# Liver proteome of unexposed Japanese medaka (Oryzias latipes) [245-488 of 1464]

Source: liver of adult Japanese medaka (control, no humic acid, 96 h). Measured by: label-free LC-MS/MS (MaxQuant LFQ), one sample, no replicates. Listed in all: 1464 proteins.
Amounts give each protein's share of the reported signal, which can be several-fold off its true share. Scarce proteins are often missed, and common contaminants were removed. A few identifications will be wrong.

3-hydroxy-3-methylglutaryl coenzyme A synthase (hmgcs1): 0.071%; Zona pellucida sperm-binding protein 4 (LOC100049191): 0.07%; ATP synthase F(0) complex subunit B1, mitochondrial (atp5pb): 0.07%; Vitelline membrane outer layer 1 homolog a (LOC101164001): 0.07%; Translationally-controlled tumor protein (tpt1): 0.07%; Adenosine kinase (LOC101173404): 0.07%; Glutamyl-tRNA synthetase (eprs1): 0.069%; Carbonic anhydrase (LOC101168081): 0.068%; Ependymin-like 1 (LOC101174227): 0.067%; Acetyl-CoA acyltransferase 1 (acaa1): 0.067%; Polyadenylate-binding protein (pabpc1): 0.067%.
L-type lectin-like domain-containing protein (lman1): 0.067%; Phosphatidylethanolamine binding protein 1 (pebp1): 0.067%; Fatty acid-binding protein 2 (LOC101164843): 0.066%; 60S ribosomal protein L27a (RPL27A): 0.066%; Beta-hexosaminidase (hexb): 0.066%; Glutathione transferase (GSTM4): 0.066%; Amine oxidase (maob): 0.065%; 40S ribosomal protein S15a (rps15a): 0.064%; Calreticulin (LOC101162115): 0.064%; Peptidylprolyl isomerase (fkbp3): 0.063%; Complement component C9 (c9): 0.063%.
Cytochrome P450 2K1-like (LOC101157991): 0.062%; Pyruvate kinase (LOC101161188): 0.062%; 75 kDa glucose-regulated protein (hspa9): 0.062%; Trans-1,2-dihydrobenzene-1,2-diol dehydrogenase (LOC101170260): 0.062%; RRM domain-containing protein (cirbp): 0.062%; Hemopexin (hpx): 0.062%; 6-phosphogluconate dehydrogenase, decarboxylating (pgd): 0.062%; Cytochrome c oxidase subunit 4 (LOC101172078): 0.061%; Si:ch211-165i18.2 (LOC101168896): 0.061%; AMP-binding domain-containing protein (acsl1): 0.061%; Uncharacterized protein (ARF1): 0.06%.
Xanthine dehydrogenase (aox1): 0.06%; 40S ribosomal protein S19 (rps19): 0.06%; S-formylglutathione hydrolase (esd): 0.059%; Spectrin alpha, non-erythrocytic 1 (A0A3B3HTV8): 0.059%; IQ motif containing GTPase activating protein 2 (iqgap2): 0.059%; Peptidylprolyl isomerase (fkbp11): 0.058%; Peptidylprolyl isomerase (LOC101166420): 0.058%; Acyl-CoA_dh_1 domain-containing protein (H2LDE6): 0.058%; Ornithine--oxo-acid aminotransferase (oat): 0.058%; Peptidase_M24 domain-containing protein (LOC101170587): 0.057%; Uncharacterized protein (LOC101168689): 0.057%.
Parathion hydrolase-related protein (LOC101160510): 0.056%; Aspartate--tRNA ligase, cytoplasmic (dars1): 0.056%; Aminotran_5 domain-containing protein (LOC101174079): 0.056%; Citrate synthase (cs): 0.056%; Complement component C3-2 (c3-2): 0.056%; Dolichyl-diphosphooligosaccharide--protein glycotransferase (stt3a): 0.056%; 60S acidic ribosomal protein P2 (LOC101168608): 0.055%; Ribosomal protein L19 (LOC101170879): 0.055%; Uncharacterized protein (dap): 0.055%; Protein transport protein Sec61 subunit beta (sec61b): 0.055%; S10_plectin domain-containing protein (LOC105355366): 0.055%.
Prothymosin alpha b (LOC101157007): 0.055%; Uncharacterized protein (hsd11b1l): 0.055%; KOW domain-containing protein (LOC101161566): 0.055%; 60S ribosomal protein L30 (rpl30): 0.055%; Tropomyosin 4a (tpm4): 0.054%; Aspartate aminotransferase (got1): 0.054%; Glycerol-3-phosphate dehydrogenase (LOC101158855): 0.054%; Sarcosine dehydrogenase, mitochondrial (sardh): 0.054%; ATP synthase subunit O, mitochondrial (atp5po): 0.052%; Succinate--CoA ligase (suclg1): 0.052%; Non-specific lipid-transfer protein (scp2): 0.051%.
40S ribosomal protein S27 (H2L4N5): 0.051%; Amidase domain-containing protein (faah): 0.051%; Voltage-dependent anion-selective channel protein 2 (VDAC2): 0.051%; Proteasome activator complex subunit 1 (psme1): 0.05%; Perilipin (plin2): 0.05%; Vitellogenin domain-containing protein (LOC101158990): 0.049%; Reticulocalbin 3, EF-hand calcium binding domain (LOC101175408): 0.049%; Fibrinopeptide A (fga): 0.049%; 14_3_3 domain-containing protein (LOC101165659): 0.048%; Serine hydroxymethyltransferase (shmt1): 0.048%; UDP-glucose 6-dehydrogenase (ugdh): 0.048%.
Cytochrome b5 heme-binding domain-containing protein (pgrmc1): 0.048%; Glycine hydroxymethyltransferase (SHMT2): 0.048%; Bf/C2 protein (Bf/C2): 0.048%; UDP-glucuronosyltransferase (LOC100125517): 0.047%; Caspase 8 associated protein 2 (casp8ap2): 0.047%; Uncharacterized protein (acsf2): 0.047%; Epididymal secretory protein E1 (npc2): 0.046%; ATP-citrate (pro-S-)-lyase (LOC101160440): 0.046%; Adenylyl cyclase-associated protein (cap1): 0.046%; Myeloid-specific peroxidase (LOC101171684): 0.046%; Cathepsin B (ctsb): 0.045%.
RNA helicase (DDX39A): 0.045%; Electron transfer flavoprotein subunit beta (etfb): 0.045%; Zgc:64106 (LOC101174991): 0.045%; UBA_e1_C domain-containing protein (uba1): 0.045%; 15-hydroxyprostaglandin dehydrogenase [NAD(+)] (hpgd): 0.044%; Major vault protein (mvp): 0.044%; Glutathione transferase (LOC101157367): 0.044%; Glutathione S-transferase rho (LOC101168100): 0.044%; Valyl-tRNA synthetase (vars1): 0.043%; Annexin (LOC101169498): 0.043%; 60S ribosomal protein L34 (rpl34): 0.043%.
Thymidine phosphorylase (TYMP): 0.043%; Aldo_ket_red domain-containing protein (LOC101175168): 0.043%; Electron transfer flavoprotein subunit alpha (etfa): 0.043%; Acyl-CoA dehydrogenase family member 11 (acad11): 0.043%; Lysine ketoglutarate reductase (aass): 0.042%; 2-amino-3-carboxymuconate-6-semialdehyde decarboxylase (acmsd): 0.042%; Zgc:158868 (LOC101167433): 0.042%; 40S ribosomal protein S26 (rps26): 0.042%; Mesencephalic astrocyte-derived neurotrophic factor (manf): 0.042%; 60S ribosomal protein L36 (rpl36): 0.042%; Fructose-bisphosphate aldolase (aldoc): 0.042%.
Leukotriene A(4) hydrolase (lta4h): 0.042%; 60S ribosomal protein L28 (rpl28): 0.042%; Fetuin B (LOC101173833): 0.041%; 5-hydroxyisourate hydrolase (LOC101169773): 0.041%; Lamin B2 (lmnb2): 0.041%; Cytochrome P450 family 8 subfamily B member 1, tandem duplicate 3 (LOC101157008): 0.041%; Transket_pyr domain-containing protein (dhtkd1): 0.041%; C-1-tetrahydrofolate synthase, cytoplasmic (LOC101174548): 0.041%; C-type lectin domain-containing protein (LOC101164113): 0.041%; ATP-grasp domain-containing protein (suclg2): 0.04%; Thioredoxin domain-containing protein (LOC101172914): 0.04%.
APOBEC1 complementation factor (a1cf): 0.04%; EF-hand domain-containing protein (H2MBY2): 0.04%; Cytochrome P450, family 2, subfamily N, polypeptide 13 (LOC101156965): 0.04%; Complex I assembly factor ACAD9, mitochondrial (acad9): 0.039%; Acetyl-CoA acyltransferase 2 (acaa2): 0.039%; Uncharacterized protein (PLA2G12B): 0.039%; ADF-H domain-containing protein (LOC101164501): 0.039%; Histone H2A (LOC101170644): 0.039%; eIF-5a domain-containing protein (LOC101166426): 0.039%; ATP synthase subunit d, mitochondrial (atp5pd): 0.039%; COX6C domain-containing protein (LOC101154763): 0.039%.
Dihydrolipoyl dehydrogenase (dld): 0.039%; PHB domain-containing protein (LOC101166981): 0.039%; Tubulin alpha chain (LOC101171518): 0.039%; Sulfotransferase (LOC105358383): 0.039%; H15 domain-containing protein (H2M8F2): 0.039%; Carboxymethylenebutenolidase homolog (cmbl): 0.039%; Uncharacterized protein (qdpr): 0.039%; SERPIN domain-containing protein (LOC101158815): 0.039%; Acyl-coenzyme A oxidase (acox1): 0.039%; Enoyl-CoA hydratase (ehhadh): 0.039%; Fibrinogen C-terminal domain-containing protein (fgg): 0.038%.
SEC14-like lipid binding 7 (LOC101163915): 0.038%; NADH-cytochrome b5 reductase (LOC101175543): 0.038%; SCP2 domain-containing protein (hsdl2): 0.038%; Peroxisomal trans-2-enoyl-CoA reductase (pecr): 0.038%; ATP synthase membrane subunit f (atp5mf): 0.037%; Tr-type G domain-containing protein (eef2): 0.037%; Cytochrome P450 2P3 (cyp2p3): 0.037%; FERM domain-containing protein (LOC101158402): 0.037%; CSD domain-containing protein (ybx2): 0.037%; Succinate dehydrogenase [ubiquinone] flavoprotein subunit, mitochondrial (LOC101169635): 0.037%; Complement C4B (Chido/Rodgers blood group) (c4b): 0.037%.
Coatomer subunit alpha (copa): 0.037%; EF-hand domain-containing protein (LOC101167617): 0.036%; AP complex subunit beta (ap1b1): 0.036%; FABP domain-containing protein (LOC111948214): 0.036%; 3-hydroxyacyl-CoA dehydrogenase type-2 (hsd17b10): 0.036%; Anaphylatoxin-like domain-containing protein (c5): 0.036%; Fibrinogen beta chain (fgb): 0.036%; Zenzai (zenzai): 0.036%; Amidohydrolase domain-containing protein 1 (AMDHD1): 0.036%; Voltage-dependent anion-selective channel protein 2 (LOC101173732): 0.036%; LIM zinc-binding domain-containing protein (znf185): 0.036%.
Peroxiredoxin-1 (LOC101175597): 0.036%; IF rod domain-containing protein (LOC101172973): 0.036%; Dimethylaniline monooxygenase (LOC101173929): 0.035%; 4a-hydroxytetrahydrobiopterin dehydratase (PCBD1): 0.035%; Peptidylprolyl isomerase (FKBP2): 0.035%; Thioredoxin domain-containing protein (prdx3): 0.035%; Acetyl-CoA acetyltransferase 2 (acat2): 0.034%; Prohibitin (phb): 0.034%; 40S ribosomal protein S15 (rps15): 0.034%; Uncharacterized protein (GADL1): 0.034%; Seryl-tRNA synthetase (sars1): 0.034%.
NADH dehydrogenase [ubiquinone] 1 alpha subcomplex subunit 8 (ndufa8): 0.034%; GOLD domain-containing protein (tmed10): 0.034%; Endoplasmic reticulum transmembrane protein (bcap31): 0.034%; Kynurenine 3-monooxygenase (kmo): 0.034%; Far upstream element (FUSE) binding protein 1 (fubp1): 0.034%; Metadherin (mtdh): 0.034%; Sodium/potassium-transporting ATPase subunit alpha (LOC100049445): 0.034%; AFP-like domain-containing protein (nans): 0.033%; D-dopachrome tautomerase (H2M5M8): 0.033%; Cytochrome P450, family 2, subfamily X, polypeptide 9 (H2MFE5): 0.033%; Cystathionine gamma-lyase (cth): 0.033%.
Voltage-dependent anion-selective channel protein 3 (LOC101170932): 0.033%; Glutathione transferase (LOC101170897): 0.033%; Solute carrier family 25 member 3 (slc25a3): 0.033%; 40S ribosomal protein S17 (RPS17): 0.033%; Cytidine deaminase (cda): 0.033%; Glycogen [starch] synthase (gys2): 0.033%; Agmatinase (putative) (agmat): 0.033%; Allantoate amidinohydrolase (allc): 0.032%; Apolipoprotein Eb (LOC101161673): 0.032%; Uncharacterized protein (rpl32): 0.032%; H15 domain-containing protein (LOC101162715): 0.032%.
2-iminobutanoate/2-iminopropanoate deaminase (RIDA): 0.032%; Aminopeptidase NAALADL1 (naaladl1): 0.032%; Annexin (anxa11): 0.032%; Calcium-transporting ATPase (LOC101161069): 0.032%; RAB1A, member RAS oncogene family b (LOC101161080): 0.032%; ACTG protein (LOC101168921): 0.032%; Dolichyl-diphosphooligosaccharide--protein glycosyltransferase subunit DAD1 (LOC101158164): 0.032%; Plastin-3 (LOC101161915): 0.032%; Hexokinase (HK1): 0.031%; Pyrroline-5-carboxylate reductase (LOC101156872): 0.031%; 14_3_3 domain-containing protein (ywhaq): 0.031%.
Uncharacterized protein (ctnna1): 0.031%; MICOS complex subunit MIC60 (immt): 0.031%; Nop domain-containing protein (nop56): 0.031%; Glutaminyl-tRNA synthetase (qars1): 0.031%; Terpene cyclase/mutase family member (LSS): 0.031%; Protein-synthesizing GTPase (eif2s3): 0.031%; Acyl-coenzyme A oxidase (LOC101168603): 0.03%; AP-2 complex subunit alpha (ap2a1): 0.03%; Eukaryotic translation initiation factor 3 subunit A (EIF3A): 0.03%; Glucose-6-phosphate 1-dehydrogenase (LOC101158357): 0.03%; Nop domain-containing protein (nop58): 0.03%.
S100 calcium binding protein U (LOC101154789): 0.03%; Ferritin (LOC101171335): 0.03%; Eukaryotic translation initiation factor 3 subunit C (EIF3C): 0.03%; Proteasome subunit beta (psmb1): 0.03%; Annexin (anxa10): 0.03%; Aldedh domain-containing protein (LOC101158320): 0.03%; Uncharacterized protein (rpl22l1): 0.029%; Glycerate kinase (glyctk): 0.029%; Asp-B-Hydro_N domain-containing protein (LOC101156606): 0.029%; Uncharacterized protein (cbr1): 0.029%; Fibrillar collagen NC1 domain-containing protein (col1a2): 0.029%.
M20_dimer domain-containing protein (cndp2): 0.029%; Ubiquinol-cytochrome c reductase core protein 2b (LOC101175512): 0.028%; Aldo_ket_red domain-containing protein (LOC101175148): 0.028%; Ferritin (LOC101169025): 0.028%; Protein phosphatase 2, regulatory subunit A, beta b (LOC101167061): 0.028%; AMP-binding domain-containing protein (LOC101165396): 0.028%; Chromobox 1 (LOC101170765): 0.028%; Apoptosis-inducing factor 1, mitochondrial (aifm1): 0.028%; Eukaryotic translation elongation factor 1 beta 2 (eef1b2): 0.028%; unspecific monooxygenase (LOC101158047): 0.028%; Coatomer subunit gamma (copg2): 0.028%.
C-type lectin domain-containing protein (LOC101175140): 0.028%; 40S ribosomal protein S29 (RPS29): 0.028%.